# Small molecules in spent medium of a Mesorhizobium soil isolate grown on Avena plant exudates

A Mesorhizobium isolate from soil was cultured in exudates collected from Avena (wild oat) plants, and the spent medium was profiled by untargeted LC-MS/MS. The study looks at how heterotrophic rhizosphere bacteria take up plant exudate compounds. Because the medium itself is plant exudate, a compound detected here is not necessarily a bacterial product.

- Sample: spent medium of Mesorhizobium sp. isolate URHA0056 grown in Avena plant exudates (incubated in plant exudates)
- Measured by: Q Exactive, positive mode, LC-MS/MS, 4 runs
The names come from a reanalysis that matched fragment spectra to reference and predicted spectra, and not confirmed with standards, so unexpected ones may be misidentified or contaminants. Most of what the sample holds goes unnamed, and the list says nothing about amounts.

Metabolite	Runs identified in
3-Oxo-C10-homoserine lactone	4/4
N-Acetylglutamic acid	3/4
Pyroglutamylvaline	3/4
3-Guanidinopropionic acid	2/4

3-Oxo-C10-homoserine lactone is an acyl-homoserine lactone, a class of quorum-sensing signals made by many Gram-negative bacteria, rhizobia included. N-acetylglutamic acid and the dipeptide-derived pyroglutamylvaline were also matched. All names come from spectral library matching and are tentative.